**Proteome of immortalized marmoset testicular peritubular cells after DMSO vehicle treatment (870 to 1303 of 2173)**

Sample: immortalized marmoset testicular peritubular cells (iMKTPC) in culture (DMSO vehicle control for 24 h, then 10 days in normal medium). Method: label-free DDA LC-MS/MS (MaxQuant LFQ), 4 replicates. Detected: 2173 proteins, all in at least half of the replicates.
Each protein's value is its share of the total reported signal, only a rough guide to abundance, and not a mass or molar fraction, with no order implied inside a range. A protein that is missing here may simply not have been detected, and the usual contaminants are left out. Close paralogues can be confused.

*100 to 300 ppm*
Symbol	Name
A0A2R8M5K9	Coatomer subunit epsilon
A0A2R8P7N8	Signal recognition particle subunit SRP72
A0A2R8PMZ0	SERPIN domain-containing protein
A0A5F4W6H4	DJ-1_PfpI domain-containing protein
A0A5F4W819	SEC24 homolog C, COPII coat complex component
ABCF1	ATP binding cassette subfamily F member 1
ACBD3	Golgi resident protein GCP60
ADD3	Aldolase_II domain-containing protein
AK2	Adenylate kinase 2, mitochondrial
ALDH7A1	Aldehyde dehydrogenase 7 family member A1
ALDH9A1	4-trimethylaminobutyraldehyde dehydrogenase
ARHGAP18	Rho GTPase-activating protein 18
ATP5MG	ATP synthase subunit
BDH2	3-hydroxybutyrate dehydrogenase type 2
CBX3	Chromobox protein homolog 3
CES1	Carboxylic ester hydrolase
CLIP1	CAP-Gly domain containing linker protein 1
COL3A1	Fibrillar collagen NC1 domain-containing protein
CRABP2	Cellular retinoic acid-binding protein 2
CRIM1	Cysteine rich transmembrane BMP regulator 1
CTSA	Carboxypeptidase
CYCS	Cytochrome c
CYFIP1	Cytoplasmic FMR1-interacting protein
DDX6	RNA helicase
EIF1AX	Eukaryotic translation initiation factor 4C
EIF4A2	RNA helicase
EIF4H	Eukaryotic translation initiation factor 4H
EWSR1	EWS RNA binding protein 1
F7ECV5	C2 domain-containing protein
F7HSI5	Uncharacterized protein
FARSB	Phenylalanyl-tRNA synthetase beta subunit
FDPS	Uncharacterized protein
FH	Fumarate hydratase, mitochondrial
GALNT2	Polypeptide N-acetylgalactosaminyltransferase
GART	Trifunctional purine biosynthetic protein adenosine-3
GFRA1	GDNF family receptor alpha 1
GNAS	GNAS complex locus
HGS	Hepatocyte growth factor-regulated tyrosine kinase substrate
HMGB2	High mobility group protein B2
HN1L	Hematological and neurological expressed 1-like protein
HNRNPR	Heterogeneous nuclear ribonucleoprotein R
HNRNPUL1	Heterogeneous nuclear ribonucleoprotein U-like protein 1 isoform a
HP1BP3	Heterochromatin protein 1-binding protein 3
HSD17B4	Peroxisomal multifunctional enzyme type 2 isoform 2
IGBP1	Uncharacterized protein
ITGA2	Integrin subunit alpha 2
LAMB1	Laminin subunit beta 1
LOC103793526	Signal recognition particle 14 kDa protein
LRRC47	Leucine rich repeat containing 47
MACF1	Microtubule actin crosslinking factor 1
NEK7	Serine/threonine-protein kinase Nek7
NES	IF rod domain-containing protein
NPEPPS	Aminopeptidase
NSF	Vesicle-fusing ATPase
NSFL1C	NSFL1 cofactor p47
NT5E	Ecto-5-nucleotidase
NUP93	Nuclear pore complex protein Nup93
OPTN	Optineurin
PARP1	Poly [ADP-ribose] polymerase
PCMT1	Uncharacterized protein
PFDN1	Prefoldin subunit 1
PFDN2	Prefoldin subunit 2
PITPNB	Uncharacterized protein
PPP1R18	Protein phosphatase 1 regulatory subunit 18
PSIP1	PC4 and SFRS1-interacting protein isoform 2
PSMB1	Proteasome subunit beta
PSMD4	26S proteasome non-ATPase regulatory subunit 4
RAB14	Ras-related protein Rab-14
RAB18	Ras-related protein Rab-18
RALY	RRM domain-containing protein
RCN3	Uncharacterized protein
RPL23	60S ribosomal protein L23
RRAGC	Ras-related GTP-binding protein
RTN3	Reticulon
SARNP	SAP domain-containing ribonucleoprotein
SEC61B	Protein transport protein Sec61 subunit beta
SLC25A4	ADP/ATP translocase
SNAP23	Synaptosomal-associated protein
SNRNP70	U1 small nuclear ribonucleoprotein 70 kDa
SPATS2L	Uncharacterized protein
SRSF7	Serine/arginine-rich splicing factor 7 isoform 2
SULF1	Extracellular sulfatase
SYNPO2	PDZ domain-containing protein
TBCB	Tubulin-folding cofactor B
TECR	Trans-2,3-enoyl-CoA reductase
TM9SF3	Transmembrane 9 superfamily member
TMEM59	Transmembrane protein 59
TOMM70A	Mitochondrial import receptor subunit TOM70
TPD52L2	Tumor protein D54 isoform e
VASN	Vasorin

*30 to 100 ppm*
Gene	Description
A0A2R8MMI9	Tumor protein p53-inducible protein 11
A0A2R8MP73	Ribosomal L1 domain-containing protein 1
A0A5F4W5T0	Protein S100
ABHD14B	AB hydrolase-1 domain-containing protein
ACAA2	Acetyl-CoA acyltransferase 2
ACADSB	Uncharacterized protein
ACAT2	Uncharacterized protein
ACO1	Citrate hydro-lyase
ACOT7	Cytosolic acyl coenzyme A thioester hydrolase isoform hBACHd
ACP1	Low molecular weight cytosolic acid phosphatase
ACSF2	Uncharacterized protein
ADK	Adenosine kinase
ADSS	Adenylosuccinate synthetase isozyme 2
AGFG1	Arf-GAP domain and FG repeat-containing protein 1 isoform 4
AHCYL1	Adenosylhomocysteinase like 1
AHSA1	Activator of 90 kDa heat shock protein ATPase homolog 1
AIFM1	Apoptosis inducing factor mitochondria associated 1
AIMP1	Aminoacyl tRNA synthetase complex interacting multifunctional protein 1
AIP	Peptidylprolyl isomerase
AKR1C1	Aldo_ket_red domain-containing protein
ANP32B	Acidic leucine-rich nuclear phosphoprotein 32 family member B
AP1B1	AP complex subunit beta
AP2A2	Adaptor related protein complex 2 subunit alpha 2
AP2S1	AP complex subunit sigma
AP3D1	AP-3 complex subunit delta
APRT	Adenine phosphoribosyltransferase
ARF5	ADP-ribosylation factor 5
ARHGEF2	Guanine nucleotide exchange factor H1
ASAH1	Uncharacterized protein
ASNA1	
ASNS	Asparagine synthetase [glutamine-hydrolyzing]
ASPH	Aspartate beta-hydroxylase
ASS1	Argininosuccinate synthase
ATP1B3	Sodium/potassium-transporting ATPase subunit beta
ATP6V0D1	V-type proton ATPase subunit
ATP6V1C1	V-type proton ATPase subunit C
ATP6V1E1	ATPase H+ transporting V1 subunit E1
ATP6V1G1	V-type proton ATPase subunit G
BAX	Apoptosis regulator BAX isoform alpha
BCAT2	Branched-chain-amino-acid aminotransferase
BSG	Basigin
BUB3	Mitotic checkpoint protein BUB3 isoform a
BZW2	Basic leucine zipper and W2 domain-containing protein 2
C14orf166	RNA transcription, translation and transport factor protein
CACNA2D1	Calcium voltage-gated channel auxiliary subunit alpha2delta 1
CAPZA2	F-actin-capping protein subunit alpha-2
CARKD	ATP-dependent (S)-NAD(P)H-hydrate dehydratase
CARS1	Cysteinyl-tRNA synthetase
CBR1	Carbonyl reductase 1
CD276	Uncharacterized protein
CD46	Membrane cofactor protein
CEMIP	Hyaluronoglucosaminidase
CEP170	Centrosomal protein 170
CHCHD3	Coiled-coil-helix-coiled-coil-helix domain-containing protein 3, mitochondrial
CHMP3	Charged multivesicular body protein 3 isoform 1
CHORDC1	Cysteine and histidine rich domain containing 1
CLCC1	Chloride channel CLIC-like protein 1
CLINT1	Clathrin interactor 1 isoform 1
CNP	2,3-cyclic-nucleotide 3-phosphodiesterase
COL8A1	Collagen alpha-1(VIII) chain
COPS2	COP9 signalosome complex subunit 2
COPS3	COP9 signalosome complex subunit 3
COPS4	COP9 signalosome complex subunit 4
COPS5	COP9 signalosome complex subunit 5
COPS6	COP9 signalosome complex subunit 6
COPZ1	Coatomer subunit zeta
CPT1A	Carnitine O-palmitoyltransferase
CRK	Adapter molecule crk isoform a
CRTAP	Uncharacterized protein
CSRP2	Cysteine and glycine-rich protein 2
CTBP2	C-terminal-binding protein 2 isoform 1
CUL1	Cullin-1
CUL3	Cullin-3 isoform 1
DAD1	Dolichyl-diphosphooligosaccharide--protein glycosyltransferase subunit DAD1
DCTN4	Dynactin subunit 4 isoform b
DDAH2	Dimethylargininase
DDR2	Receptor protein-tyrosine kinase
DDX19B	Uncharacterized protein
DEK	DEK proto-oncogene
DLAT	Acetyltransferase component of pyruvate dehydrogenase complex
DNAJA1	DnaJ homolog subfamily A member 1
DNAJA2	DnaJ homolog subfamily A member 2
DNAJC10	DnaJ homolog subfamily C member 10
DNAJC3	Uncharacterized protein
DNPEP	Aspartyl aminopeptidase
DTX3L	E3 ubiquitin-protein ligase
DTYMK	dTMP kinase
DUT	Deoxyuridine 5-triphosphate nucleotidohydrolase
DYNC1LI1	Dynein light intermediate chain
DYNC1LI2	Dynein light intermediate chain
EDC4	Enhancer of mRNA-decapping protein 4
EDF1	HTH cro/C1-type domain-containing protein
EFTUD2	116 kDa U5 small nuclear ribonucleoprotein component
EGFR	Receptor protein-tyrosine kinase
EHD1	EH domain containing 1
EIF2A	Eukaryotic translation initiation factor 2A
EIF2S2	eIF2B_5 domain-containing protein
EIF3D	Eukaryotic translation initiation factor 3 subunit D
EIF3F	Eukaryotic translation initiation factor 3 subunit F
EIF3G	Eukaryotic translation initiation factor 3 subunit G
EIF3H	Eukaryotic translation initiation factor 3 subunit H
EIF3J	Eukaryotic translation initiation factor 3 subunit J
EIF3K	PCI domain-containing protein
EIF6	Eukaryotic translation initiation factor 6
ELAC2	ElaC homolog protein 2
EML2	EMAP like 2
ESD	S-formylglutathione hydrolase
ESYT2	Extended synaptotagmin 2
F6V7X0	Tricarboxylate transport protein, mitochondrial
F7BGE5	Ras-related GTP-binding protein
F7GNM2	Protein kinase domain-containing protein
F7HN90	Peptide-O-fucosyltransferase
F7I212	J domain-containing protein
FAH	Fumarylacetoacetase
FAHD2A	Fumarylacetoacetate hydrolase domain containing 2A
FAM126A	Hyccin
FAM3C	Protein FAM3C
FBL	Fibrillarin
FBLIM1	Filamin binding LIM protein 1
FIS1	Mitochondrial fission 1 protein
FKBP7	Peptidylprolyl isomerase
FKBP8	Peptidylprolyl isomerase
FLOT1	Flotillin
FSTL1	Follistatin-like protein 1
FUBP3	Uncharacterized protein
FXR1	FMR1 autosomal homolog 1
G3BP2	Ras GTPase-activating protein-binding protein 2 isoform b
GAA	Glucosidase alpha, acid
GBE1	1,4-alpha-glucan branching enzyme
GCLM	GCS light chain
GDA	Guanine deaminase
GFPT1	Glutamine--fructose-6-phosphate transaminase (isomerizing)
GLS	Glutaminase
GMFB	Glia maturation factor
GMPS	GMP synthase (glutamine-hydrolyzing)
GNAI3	G protein subunit alpha i3
GNG12	Guanine nucleotide-binding protein subunit gamma
GNPDA1	Glucosamine-6-phosphate isomerase
GOLIM4	Golgi integral membrane protein 4
GORASP2	Golgi reassembly stacking protein 2
GPNMB	Glycoprotein nmb
GRPEL1	GrpE protein homolog
GSDME	Uncharacterized protein
GSTK1	Glutathione S-transferase kappa
GUSB	Glucuronidase beta
H1F0	Histone H1.0
HACD3	Very-long-chain (3R)-3-hydroxyacyl-CoA dehydratase
HBQ1_1	Alpha-globin
HEXA	Beta-hexosaminidase
HIBCH	3-hydroxyisobutyryl-CoA hydrolase, mitochondrial
HM13	Uncharacterized protein
HMGCS1	3-hydroxy-3-methylglutaryl coenzyme A synthase
HN1	Hematological and neurological expressed 1 protein isoform 1
HNRNPH2	Heterogeneous nuclear ribonucleoprotein H2
HNRNPH3	Heterogeneous nuclear ribonucleoprotein H3
HOOK3	Protein Hook homolog 3
HSPA4L	Heat shock protein family A (Hsp70) member 4 like
IDE	Insulin degrading enzyme
IDH3B	Isocitrate dehydrogenase
IGF1R	Tyrosine-protein kinase receptor
IGF2BP2	Insulin-like growth factor 2 mRNA-binding protein 2 isoform b
IMPDH2	Inosine-5-monophosphate dehydrogenase
INMT	Indolethylamine N-methyltransferase
ITGA11	Integrin subunit alpha 11
ITGA6	Integrin_alpha2 domain-containing protein
ITGB5	Integrin beta
IVD	Butyryl-CoA dehydrogenase
JUP	Junction plakoglobin
KIAA1967	DBIRD complex subunit KIAA1967
KPNA4	Importin subunit alpha
KRAS	GTPase KRas isoform b
LACTB	Uncharacterized protein
LAMC1	Laminin subunit gamma-1
LAMTOR1	Late endosomal/lysosomal adaptor and MAPK and MTOR activator 1
LDLR	Low density lipoprotein receptor
LEMD2	LEM domain-containing protein
LETM1	Leucine zipper-EF-hand-containing transmembrane protein 1
LNPEP	Leucyl and cystinyl aminopeptidase
LONP1	Lon protease homolog, mitochondrial
LSM6	U6 snRNA-associated Sm-like protein LSm6
LTA4H	Leukotriene A(4) hydrolase
LUC7L2	LUC7 like 2, pre-mRNA splicing factor
MACROH2A1	Core histone macro-H2A
MAGED2	MAGE domain-containing protein
MAT2A	S-adenosylmethionine synthase
MBNL1	Muscleblind-like protein 1 isoform c
MCTS1	Malignant T-cell-amplified sequence
ME1	Malic enzyme
MESD	LDLR chaperone MESD
METAP2	Methionine aminopeptidase 2
MTHFD1L	Formyltetrahydrofolate synthetase
MXRA8	Matrix remodeling-associated protein 8
MYO1B	Uncharacterized protein
NAA15	N-alpha-acetyltransferase 15, NatA auxiliary subunit
NCAM1	Neural cell adhesion molecule 1
NDUFA9	NADH:ubiquinone oxidoreductase subunit A9
NDUFAB1	Acyl carrier protein
NHP2L1	Ribonucloprotein
NME4	Nucleoside diphosphate kinase
NPTN	Neuroplastin isoform a
NUCB2	Nucleobindin-2
NUDT4	Nudix hydrolase domain-containing protein
NUMA1	Uncharacterized protein
OARD1	O-acetyl-ADP-ribose deacetylase C6orf130
OXCT1	Succinyl-CoA:3-ketoacid-coenzyme A transferase
OXSR1	Non-specific serine/threonine protein kinase
PACSIN2	Protein kinase C and casein kinase substrate in neurons protein 2 isoform B
PAFAH1B3	SGNH_hydro domain-containing protein
PARP9	Uncharacterized protein
PBXIP1	PBX homeobox interacting protein 1
PCBD1	4a-hydroxytetrahydrobiopterin dehydratase
PCNA	Proliferating cell nuclear antigen
PDAP1	28 kDa heat-and acid-stable phosphoprotein
PDCD5	Uncharacterized protein
PDCD6	Programmed cell death 6
PDLIM3	PDZ and LIM domain 3
PDP1	Pyruvate dehyrogenase phosphatase catalytic subunit 1
PDPR	Pyruvate dehydrogenase phosphatase regulatory subunit
PDXK	Pyridoxal kinase
PFDN5	Prefoldin subunit 5 isoform alpha
PFDN6	Prefoldin subunit 6
PGM5	Uncharacterized protein
PLAA	Phospholipase A-2-activating protein
PLXNB2	Plexin-B2
PON3	Paraoxonase 3
PPP1CB	Serine/threonine-protein phosphatase
PPP2CB	Serine/threonine-protein phosphatase
PPP3CA	Serine/threonine-protein phosphatase
PPT1	Palmitoyl-protein hydrolase 1
PRAF2	PRA1 family protein
PREP	Post-proline cleaving enzyme
PRKACB	cAMP-dependent protein kinase
PRKRA	Interferon-inducible double stranded RNA-dependent protein kinase activator A isoform 1
PRPF19	Pre-mRNA-processing factor 19
PRPF8	Pre-mRNA processing factor 8
PSMB3	Proteasome subunit beta
PSMB7	Proteasome subunit beta
PSMD14	26S proteasome regulatory subunit RPN11
PSMD5	26S proteasome non-ATPase regulatory subunit 5
PSMD7	MPN domain-containing protein
PSMD8	26S proteasome non-ATPase regulatory subunit 8
PSPC1	Paraspeckle component 1
PYHIN1	Pyrin and HIN domain family member 1
PYM1	PYM homolog 1, exon junction complex associated factor
QDPR	Uncharacterized protein
RAB21	Ras-related protein Rab-21
RAB23	Ras-related protein Rab-23
RAB34	Uncharacterized protein
RAB3GAP1	Rab3 GTPase-activating protein catalytic subunit
RAB3GAP2	RAB3 GTPase activating non-catalytic protein subunit 2
RANBP1	RanBD1 domain-containing protein
RBX1	E3 ubiquitin-protein ligase RBX1
RCC2	Uncharacterized protein
RDX	Radixin
RER1	Protein RER1
RHEB	GTP-binding protein Rheb
RHOG	Ras homolog family member G
RNF213	Ring finger protein 213
RO60	TROVE domain-containing protein
RPL22L1	60S ribosomal protein L22-like 1
RRAS	Ras-related protein R-Ras
SACM1L	Phosphatidylinositide phosphatase SAC1
SCCPDH	Uncharacterized protein
SCRN1	Secernin 1
SDC2	Syndecan
SEC11A	Signal peptidase complex catalytic subunit SEC11
SEC23IP	SEC23 interacting protein
SEC24D	Protein transport protein Sec24D
SEC63	SEC63-like protein (Predicted)
SEMA3C	Semaphorin-3C
SEPT10	Septin
SF1	Splicing factor 1
SF3A1	Splicing factor 3A subunit 1 isoform 1
SF3A3	Splicing factor 3A subunit 3
SF3B1	Splicing factor 3B subunit 1 isoform 1
SF3B2	Splicing factor 3B subunit 2
SFXN3	Sidoreflexin
SGTA	Small glutamine rich tetratricopeptide repeat containing alpha
SH3BGRL	SH3 domain-binding glutamic acid-rich-like protein
SH3GLB1	Endophilin-B1
SH3PXD2B	SH3 and PX domains 2B
SLC12A2	Solute carrier family 12 member 2 isoform 2
SLC12A4	Uncharacterized protein
SLC16A3	Monocarboxylate transporter 4
SLC25A11	Mitochondrial 2-oxoglutarate/malate carrier protein isoform 1
SLC25A12	Calcium-binding mitochondrial carrier protein Aralar1
SLK	Non-specific serine/threonine protein kinase
SMS	Spermine synthase
SNRNP200	U5 small nuclear ribonucleoprotein 200 kDa helicase
SNRPA	U1 small nuclear ribonucleoprotein A
SNRPF	Sm protein F
SPCS3	Signal peptidase complex subunit 3
SPTLC1	Serine palmitoyltransferase long chain base subunit 1
SRC	Tyrosine-protein kinase
SRP68	Signal recognition particle subunit SRP68
SRP9	Signal recognition particle 9 kDa protein
SRPR	SRP receptor subunit alpha
SRRT	Arsenite-resistance protein 2
SRSF3	Serine/arginine-rich splicing factor 3
SSBP1	Single-stranded DNA-binding protein, mitochondrial
SSR4	Signal sequence receptor subunit delta
STAT3	Signal transducer and activator of transcription
STBD1	Starch-binding domain-containing protein 1
STOM	Stomatin
STT3B	Dolichyl-diphosphooligosaccharide--protein glycotransferase
STX12	t-SNARE coiled-coil homology domain-containing protein
STXBP1	Syntaxin-binding protein 1 isoform b
SUMO1	Small ubiquitin-related modifier
TCEA1	Transcription elongation factor A protein 1 isoform 1
TGFB1I1	Transforming growth factor beta-1-induced transcript 1 protein
TGFBR2	Serine/threonine-protein kinase receptor
THRAP3	Thyroid hormone receptor associated protein 3
TM9SF2	Transmembrane 9 superfamily member
TM9SF4	Transmembrane 9 superfamily member
TMED7	Transmembrane emp24 domain-containing protein 7
TMX1	Thioredoxin-related transmembrane protein 1
TNPO1	Transportin 1
TOR1AIP1	Uncharacterized protein
TRAP1	TNF receptor associated protein 1
TSG101	Tumor susceptibility gene 101 protein
TSN	Component 3 of promoter of RISC
TTC17	Apoptosis inhibitor 5 isoform a
TUT7	Uncharacterized protein
TWF2	Uncharacterized protein
UAP1	Uncharacterized protein
UBA6	Ubiquitin-like modifier-activating enzyme 6
UBAP2L	Ubiquitin associated protein 2 like
UBE2I	UBC core domain-containing protein
UBE2Z	Ubiquitin-conjugating enzyme E2 Z
UBQLN1	Ubiquilin 1
UBXN4	UBX domain-containing protein 4
UCHL3	Ubiquitin carboxyl-terminal hydrolase
UFM1	Ubiquitin-fold modifier 1
UQCRFS1	Cytochrome b-c1 complex subunit Rieske, mitochondrial
UQCRQ	Complex III subunit 8
UROD	Uroporphyrinogen decarboxylase
VBP1	Prefoldin subunit 3
VPS18	Vacuolar protein sorting-associated protein 18 homolog
VPS4B	Vesicle-fusing ATPase
VTA1	Uncharacterized protein
WFS1	Wolframin ER transmembrane glycoprotein
XPNPEP1	X-prolyl aminopeptidase 1
YKT6	Synaptobrevin homolog YKT6
ZC3HAV1	Uncharacterized protein